**Homo sapiens ROBO3 (Roundabout homolog 3)**

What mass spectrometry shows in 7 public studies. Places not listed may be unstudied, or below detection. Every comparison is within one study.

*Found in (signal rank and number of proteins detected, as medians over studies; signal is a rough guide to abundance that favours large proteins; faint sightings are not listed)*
• induced neurons	no. 4400 of 7600 (1 study)
• iPSC-derived neuronal cells	no. 5100 of 7600 (1 study)
• medulloblastoma	no. 5500 of 8200 (1 study)
• medulloblastoma tumor	no. 5600 of 8300 (1 study)
• Merkel cell carcinoma xenograft tumor (Homo sapiens with Mus musculus)	no. 6700 of 11000 (1 study)

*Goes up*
• auxin-induced UPF1 depletion (15 h) vs DMSO — human HCT116 cells with auxin-inducible degron-tagged UPF1 — 1.7× (n=5)
• auxin-induced UPF1 depletion (18 h) vs DMSO — human HCT116 cells with auxin-inducible degron-tagged UPF1 — 1.6× (n=5)
• auxin-induced UPF1 depletion (24 h) vs DMSO — human HCT116 cells with auxin-inducible degron-tagged UPF1 — 2.2× (n=4)
• day 7 of neuronal induction vs undifferentiated iPSCs — human iPSC-derived cells carrying doxycycline-inducible NGN2, cultured feeder-free — quantified only in Day 7 neurons (n=3)
• day 14 of neuronal induction vs undifferentiated iPSCs — human iPSC-derived cells carrying doxycycline-inducible NGN2, cultured feeder-free — quantified only in Day 14 neurons (n=3)
• erdafitinib-resistant vs parental — human JMSU1 bladder cancer cells — 1.7× (n=3)

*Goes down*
• compound T (48 h) vs DMSO — human LNCaP cells — 1.5× (n=3)